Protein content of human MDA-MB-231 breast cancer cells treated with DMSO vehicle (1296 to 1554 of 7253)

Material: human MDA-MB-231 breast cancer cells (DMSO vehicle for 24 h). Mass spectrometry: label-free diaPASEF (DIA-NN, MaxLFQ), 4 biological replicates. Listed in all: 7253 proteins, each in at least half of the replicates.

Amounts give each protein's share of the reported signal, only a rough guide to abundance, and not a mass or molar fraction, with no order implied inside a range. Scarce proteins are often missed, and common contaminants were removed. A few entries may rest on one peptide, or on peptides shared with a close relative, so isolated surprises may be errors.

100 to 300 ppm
ACTL6A (Actin-like protein 6A) [O96019]
ADI1 (Acireductone dioxygenase) [Q9BV57]
ADNP (Activity-dependent neuroprotector homeobox protein) [Q9H2P0]
ADPRS (ADP-ribosylhydrolase ARH3) [Q9NX46]
ADRM1 (Proteasomal ubiquitin receptor ADRM1) [Q16186]
AGPS (Alkyldihydroxyacetonephosphate synthase, peroxisomal) [O00116]
AKR1B1 (Aldo-keto reductase family 1 member B1) [P15121]
AKR7A2 (Aflatoxin B1 aldehyde reductase member 2) [O43488]
ANO10 (Anoctamin-10) [Q9NW15]
ANXA11 (Annexin A11) [P50995]
ARL8B (ADP-ribosylation factor-like protein 8B) [Q9NVJ2]
ARMC6 (Armadillo repeat-containing protein 6) [Q6NXE6]
ARPC1A (Actin-related protein 2/3 complex subunit 1A) [Q92747]
ATAD3A (ATPase family AAA domain-containing protein 3A) [Q9NVI7]
ATP6V1B1/ATP6V1B2 (V-type proton ATPase subunit B, kidney isoform) [P15313]
ATP6V1C1 (V-type proton ATPase subunit C 1) [P21283]
ATXN2L (Ataxin-2-like protein) [Q8WWM7]
BAX (Apoptosis regulator BAX) [Q07812]
BOLA2 (BolA-like protein 2) [Q9H3K6]
BTF3L4 (Transcription factor BTF3 homolog 4) [Q96K17]
BYSL (Bystin) [Q13895]
C11orf68 (UPF0696 protein C11orf68) [Q9H3H3]
C11orf98 (Uncharacterized protein C11orf98) [E9PRG8]
CAB39 (Calcium-binding protein 39) [Q9Y376]
CCDC124 (Coiled-coil domain-containing protein 124) [Q96CT7]
CCN2 (CCN family member 2) [P29279]
CD2AP (CD2-associated protein) [Q9Y5K6]
CD47 (Leukocyte surface antigen CD47) [Q08722]
CDK11B/CDK11A (Cyclin-dependent kinase 11B) [P21127]
CELF1 (CUGBP Elav-like family member 1) [Q92879]
CEPT1 (Choline/ethanolaminephosphotransferase 1) [Q9Y6K0]
CHD4 (Chromodomain-helicase-DNA-binding protein 4) [Q14839]
CHMP1A (Charged multivesicular body protein 1a) [Q9HD42]
CIAPIN1 (Anamorsin) [Q6FI81]
CIMIP1 (Ciliary microtubule inner protein 1) [Q9H1P6]
CMBL (Carboxymethylenebutenolidase homolog) [Q96DG6]
CNIH4 (Protein cornichon homolog 4) [Q9P003]
CNPY2 (Protein canopy homolog 2) [Q9Y2B0]
COPS5 (COP9 signalosome complex subunit 5) [Q92905]
COPS6 (COP9 signalosome complex subunit 6) [Q7L5N1]
CPOX (Oxygen-dependent coproporphyrinogen-III oxidase, mitochondrial) [P36551]
CRKL (Crk-like protein) [P46109]
CRLF3 (Cytokine receptor-like factor 3) [Q8IUI8]
CRTAP (Cartilage-associated protein) [O75718]
CSTF2 (Cleavage stimulation factor subunit 2) [P33240]
CTNNA1 (Catenin alpha-1) [P35221]
CUL4A/CUL4B (Cullin-4A) [Q13619]
CUL4B (Cullin-4B) [Q13620]
CUTA (Protein CutA) [O60888]
CYB5B (Cytochrome b5 type B) [O43169]
DAG1 (Dystroglycan 1) [Q14118]
DCTD (Deoxycytidylate deaminase) [P32321]
DCTN1 (Dynactin subunit 1) [Q14203]
DDX18 (ATP-dependent RNA helicase DDX18) [Q9NVP1]
DDX27 (Probable ATP-dependent RNA helicase DDX27) [Q96GQ7]
DDX51 (ATP-dependent RNA helicase DDX51) [Q8N8A6]
DECR1 (2,4-dienoyl-CoA reductase [(3E)-enoyl-CoA-producing], mitochondrial) [Q16698]
DERL1 (Derlin-1) [Q9BUN8]
DHX36 (ATP-dependent DNA/RNA helicase DHX36) [Q9H2U1]
DNAJB11 (DnaJ homolog subfamily B member 11) [Q9UBS4]
DNAJB6 (DnaJ homolog subfamily B member 6) [O75190]
DNAJC9 (DnaJ homolog subfamily C member 9) [Q8WXX5]
DNM3 (Dynamin-3) [Q9UQ16]
DNMBP (Dynamin-binding protein) [Q6XZF7]
DPH5 (Diphthine methyl ester synthase) [Q9H2P9]
DPM1 (Dolichol-phosphate mannosyltransferase subunit 1) [O60762]
DUSP4 (Dual specificity protein phosphatase 4) [Q13115]
ECPAS (Proteasome adapter and scaffold protein ECM29) [Q5VYK3]
EEA1 (Early endosome antigen 1) [Q15075]
EHD2 (EH domain-containing protein 2) [Q9NZN4]
EIF2AK2 (Interferon-induced, double-stranded RNA-activated protein kinase) [P19525]
EIF2B5 (Translation initiation factor eIF2B subunit epsilon) [Q13144]
ENOPH1 (Enolase-phosphatase E1) [Q9UHY7]
ETHE1 (Persulfide dioxygenase ETHE1, mitochondrial) [O95571]
EXOSC6 (Exosome complex component MTR3) [Q5RKV6]
FAF2 (FAS-associated factor 2) [Q96CS3]
FAM120A (Constitutive coactivator of PPAR-gamma-like protein 1) [Q9NZB2]
FLII (Protein flightless-1 homolog) [Q13045]
FTSJ3 (pre-rRNA 2'-O-ribose RNA methyltransferase FTSJ3) [Q8IY81]
GBP1 (Guanylate-binding protein 1) [P32455]
GGCT (Gamma-glutamylcyclotransferase) [O75223]
GHITM (Growth hormone-inducible transmembrane protein) [Q9H3K2]
GINS4 (DNA replication complex GINS protein SLD5) [Q9BRT9]
GLS (Glutaminase kidney isoform, mitochondrial) [O94925]
GNE (Bifunctional UDP-N-acetylglucosamine 2-epimerase/N-acetylmannosamine kinase) [Q9Y223]
GNL3 (Guanine nucleotide-binding protein-like 3) [Q9BVP2]
GNPNAT1 (Glucosamine 6-phosphate N-acetyltransferase) [Q96EK6]
GRWD1 (Glutamate-rich WD repeat-containing protein 1) [Q9BQ67]
GSTM3/GSTM2 (Glutathione S-transferase Mu 3) [P21266]
HACD3 (Very-long-chain (3R)-3-hydroxyacyl-CoA dehydratase 3) [Q9P035]
HDAC2 (Histone deacetylase 2) [Q92769]
HDAC3/HDAC1/HDAC2 (Histone deacetylase 3) [O15379]
HEATR1 (HEAT repeat-containing protein 1) [Q9H583]
HEXB (Beta-hexosaminidase subunit beta) [P07686]
HK2 (Hexokinase-2) [P52789]
HMGN1 (Non-histone chromosomal protein HMG-14) [P05114]
HTATSF1 (17S U2 SnRNP complex component HTATSF1) [O43719]
IER5 (Immediate early response gene 5 protein) [Q5VY09]
IFI16 (Gamma-interferon-inducible protein 16) [Q16666]
IGF2BP2 (Insulin-like growth factor 2 mRNA-binding protein 2) [Q9Y6M1]
INPPL1 (Phosphatidylinositol 3,4,5-trisphosphate 5-phosphatase 2) [O15357]
IPO9 (Importin-9) [Q96P70]
ISG15 (Ubiquitin-like protein ISG15) [P05161]
JPT1 (Jupiter microtubule associated homolog 1) [Q9UK76]
KCTD12 (BTB/POZ domain-containing protein KCTD12) [Q96CX2]
LARP4B (La-related protein 4B) [Q92615]
LEMD2 (LEM domain-containing protein 2) [Q8NC56]
LGALS8 (Galectin-8) [O00214]
LNPEP (Leucyl-cystinyl aminopeptidase) [Q9UIQ6]
LONP1 (Lon protease homolog, mitochondrial) [P36776]
LRRC47 (Leucine-rich repeat-containing protein 47) [Q8N1G4]
MAGT1 (Dolichyl-diphosphooligosaccharide--protein glycosyltransferase subunit MAGT1) [Q9H0U3]
MAP1LC3B2/MAP1LC3B/MAP1LC3A (Microtubule-associated protein 1 light chain 3 beta 2) [A6NCE7]
MAP1S (Microtubule-associated protein 1S) [Q66K74]
MAP2K1 (Dual specificity mitogen-activated protein kinase kinase 1) [Q02750]
MBNL2/MBNL1 (Muscleblind-like protein 2) [Q5VZF2]
MCM6 (DNA replication licensing factor MCM6) [Q14566]
METAP2 (Methionine aminopeptidase 2) [P50579]
MOB1B/MOB1A (MOB kinase activator 1B) [Q7L9L4]
MRPL16 (Large ribosomal subunit protein uL16m) [Q9NX20]
MRPS7 (Small ribosomal subunit protein uS7m) [Q9Y2R9]
MTHFD1L (Monofunctional C1-tetrahydrofolate synthase, mitochondrial) [Q6UB35]
MVB12A (Multivesicular body subunit 12A) [Q96EY5]
MVP (Major vault protein) [Q14764]
MYO6 (Unconventional myosin-VI) [Q9UM54]
NAGK (N-acetyl-D-glucosamine kinase) [Q9UJ70]
NCBP1 (Nuclear cap-binding protein subunit 1) [Q09161]
NCSTN (Nicastrin) [Q92542]
NDRG1 (Protein NDRG1) [Q92597]
NDUFA10 (NADH dehydrogenase [ubiquinone] 1 alpha subcomplex subunit 10, mitochondrial) [O95299]
NDUFA13 (NADH dehydrogenase [ubiquinone] 1 alpha subcomplex subunit 13) [Q9P0J0]
NHERF2 (Na(+)/H(+) exchange regulatory cofactor NHE-RF2) [Q15599]
NIFK (MKI67 FHA domain-interacting nucleolar phosphoprotein) [Q9BYG3]
NIT2 (Omega-amidase NIT2) [Q9NQR4]
NMT1 (Glycylpeptide N-tetradecanoyltransferase 1) [P30419]
NNT (NAD(P) transhydrogenase, mitochondrial) [Q13423]
NOC2L (Nucleolar complex protein 2 homolog) [Q9Y3T9]
NOC3L (Nucleolar complex protein 3 homolog) [Q8WTT2]
NOL7 (U3 small nucleolar RNA-associated protein NOL7) [Q9UMY1]
NOP16 (Nucleolar protein 16) [Q9Y3C1]
NPC2 (NPC intracellular cholesterol transporter 2) [P61916]
NPLOC4 (Nuclear protein localization protein 4 homolog) [Q8TAT6]
NRDC (Nardilysin) [O43847]
NRP1 (Neuropilin-1) [O14786]
NSUN2 (RNA cytosine C(5)-methyltransferase NSUN2) [Q08J23]
NUMA1 (Nuclear mitotic apparatus protein 1) [Q14980]
NUP214 (Nuclear pore complex protein Nup214) [P35658]
NUP37 (Nucleoporin Nup37) [Q8NFH4]
NUP50 (Nuclear pore complex protein Nup50) [Q9UKX7]
OGT (UDP-N-acetylglucosamine--peptide N-acetylglucosaminyltransferase 110 kDa subunit) [O15294]
P3H1 (Prolyl 3-hydroxylase 1) [Q32P28]
PAK4 (Serine/threonine-protein kinase PAK 4) [O96013]
PARVA (Alpha-parvin) [Q9NVD7]
PAWR (PRKC apoptosis WT1 regulator protein) [Q96IZ0]
PBK (Lymphokine-activated killer T-cell-originated protein kinase) [Q96KB5]
PCID2 (PCI domain-containing protein 2) [Q5JVF3]
PDCD10 (Programmed cell death protein 10) [Q9BUL8]
PDCL3 (Phosducin-like protein 3) [Q9H2J4]
PDHA1 (Pyruvate dehydrogenase E1 component subunit alpha, somatic form, mitochondrial) [P08559]
PEPD (Xaa-Pro dipeptidase) [P12955]
PES1 (Pescadillo homolog) [O00541]
PFAS (Phosphoribosylformylglycinamidine synthase) [O15067]
PGK2 (Phosphoglycerate kinase 2) [P07205]
PHF6 (PHD finger protein 6) [Q8IWS0]
PICALM (Phosphatidylinositol-binding clathrin assembly protein) [Q13492]
PLAA (Phospholipase A-2-activating protein) [Q9Y263]
PLOD1 (Procollagen-lysine,2-oxoglutarate 5-dioxygenase 1) [Q02809]
PLRG1 (Pleiotropic regulator 1) [O43660]
POFUT1 (GDP-fucose protein O-fucosyltransferase 1) [Q9H488]
PPP2R2A (Serine/threonine-protein phosphatase 2A 55 kDa regulatory subunit B alpha isoform) [P63151]
PRKAA1 (5'-AMP-activated protein kinase catalytic subunit alpha-1) [Q13131]
PROCR (Endothelial protein C receptor) [Q9UNN8]
PRPF31 (U4/U6 small nuclear ribonucleoprotein Prp31) [Q8WWY3]
PRPF4 (U4/U6 small nuclear ribonucleoprotein Prp4) [O43172]
PRPF40A (Pre-mRNA-processing factor 40 homolog A) [O75400]
PRPSAP2/PRPSAP1 (Phosphoribosyl pyrophosphate synthase-associated protein 2) [O60256]
PRRC2C (Protein PRRC2C) [Q9Y520]
PTPA (Serine/threonine-protein phosphatase 2A activator) [Q15257]
PTTG1IP (Pituitary tumor-transforming gene 1 protein-interacting protein) [P53801]
PURA (Transcriptional activator protein Pur-alpha) [Q00577]
PWP1 (Periodic tryptophan protein 1 homolog) [Q13610]
PXN (Paxillin) [P49023]
PYCR1 (Pyrroline-5-carboxylate reductase 1, mitochondrial) [P32322]
RAP1GDS1 (Rap1 GTPase-GDP dissociation stimulator 1) [P52306]
RAP2A/RAP2B/RAP2C (Ras-related protein Rap-2a) [P10114]
RBM12 (RNA-binding protein 12) [Q9NTZ6]
RBM33 (RNA-binding protein 33) [Q96EV2]
RBX1 (E3 ubiquitin-protein ligase RBX1) [P62877]
RFC2 (Replication factor C subunit 2) [P35250]
RHOG (Rho-related GTP-binding protein RhoG) [P84095]
RIC8A (Chaperone Ric-8A) [Q9NPQ8]
RNPEP (Aminopeptidase B) [Q9H4A4]
RPA2 (Replication protein A 32 kDa subunit) [P15927]
RPRD1B (Regulation of nuclear pre-mRNA domain-containing protein 1B) [Q9NQG5]
RPS27L (Ribosomal protein eS27-like) [Q71UM5]
RRP1B (Ribosomal RNA processing protein 1 homolog B) [Q14684]
RRP9 (U3 small nucleolar RNA-interacting protein 2) [O43818]
RSU1 (Ras suppressor protein 1) [Q15404]
S100A13 (Protein S100-A13) [Q99584]
SAR1B (Small COPII coat GTPase SAR1B) [Q9Y6B6]
SCAMP3 (Secretory carrier-associated membrane protein 3) [O14828]
SCCPDH (Saccharopine dehydrogenase-like oxidoreductase) [Q8NBX0]
SEC23A/SEC23B (Protein transport protein Sec23A) [Q15436]
SEC31A (Protein transport protein Sec31A) [O94979]
SEC61G (Protein transport protein Sec61 subunit gamma) [P60059]
SEH1L (Nucleoporin SEH1) [Q96EE3]
SF3A2 (Splicing factor 3A subunit 2) [Q15428]
SGTA (Small glutamine-rich tetratricopeptide repeat-containing protein alpha) [O43765]
SKP1 (S-phase kinase-associated protein 1) [P63208]
SLC35B2 (Adenosine 3'-phospho 5'-phosphosulfate transporter 1) [Q8TB61]
SMARCA5/SMARCA1 (SWI/SNF-related matrix-associated actin-dependent regulator of chromatin subfamily A member 5) [O60264]
SMU1 (WD40 repeat-containing protein SMU1) [Q2TAY7]
SNRNP40 (U5 small nuclear ribonucleoprotein 40 kDa protein) [Q96DI7]
SNW1 (SNW domain-containing protein 1) [Q13573]
SNX12 (Sorting nexin-12) [Q9UMY4]
SOAT1 (Sterol O-acyltransferase 1) [P35610]
SOD2 (Superoxide dismutase [Mn], mitochondrial) [P04179]
SON (Protein SON) [P18583]
SORD (Sorbitol dehydrogenase) [Q00796]
SPCS2 (Signal peptidase complex subunit 2) [Q15005]
SPR (Sepiapterin reductase) [P35270]
SQOR (Sulfide:quinone oxidoreductase, mitochondrial) [Q9Y6N5]
SRI (Sorcin) [P30626]
SRP54 (Signal recognition particle subunit SRP54) [P61011]
SRP72 (Signal recognition particle subunit SRP72) [O76094]
SRPK1 (SRSF protein kinase 1) [Q96SB4]
SRPRA (Signal recognition particle receptor subunit alpha) [P08240]
STK10/SLK (Serine/threonine-protein kinase 10) [O94804]
STK25/STK26/STK24 (Serine/threonine-protein kinase 25) [O00506]
STK38 (Serine/threonine-protein kinase 38) [Q15208]
SUCLG2 (Succinate--CoA ligase [GDP-forming] subunit beta, mitochondrial) [Q96I99]
TCOF1 (Treacle protein) [Q13428]
TEX264 (Testis-expressed protein 264) [Q9Y6I9]
TGFBR2 (TGF-beta receptor type-2) [P37173]
THBS1 (Thrombospondin-1) [P07996]
THEM6 (Protein THEM6) [Q8WUY1]
TIAL1 (Nucleolysin TIAR) [Q01085]
TIMP3 (Metalloproteinase inhibitor 3) [P35625]
TJP2 (Tight junction protein 2) [Q9UDY2]
TOMM70 (Mitochondrial import receptor subunit TOM70) [O94826]
TPR (Nucleoprotein TPR) [P12270]
TRIP10 (Cdc42-interacting protein 4) [Q15642]
TSN (Translin) [Q15631]
TTLL12 (Tubulin--tyrosine ligase-like protein 12) [Q14166]
U2SURP (U2 snRNP-associated SURP motif-containing protein) [O15042]
UBA2 (SUMO-activating enzyme subunit 2) [Q9UBT2]
UBA6 (Ubiquitin-like modifier-activating enzyme 6) [A0AVT1]
UBE2S (Ubiquitin-conjugating enzyme E2 S) [Q16763]
UTP3 (Something about silencing protein 10) [Q9NQZ2]
VASP (Vasodilator-stimulated phosphoprotein) [P50552]
VPS13A (Intermembrane lipid transfer protein VPS13A) [Q96RL7]
WBP11 (WW domain-binding protein 11) [Q9Y2W2]
WDHD1 (WD repeat and HMG-box DNA-binding protein 1) [O75717]
WDR43 (WD repeat-containing protein 43) [Q15061]
WFS1 (Wolframin) [O76024]
XPO5 (Exportin-5) [Q9HAV4]
XRN2 (5'-3' exoribonuclease 2) [Q9H0D6]
ZFR (Zinc finger RNA-binding protein) [Q96KR1]
ZNF185 (Zinc finger protein 185) [O15231]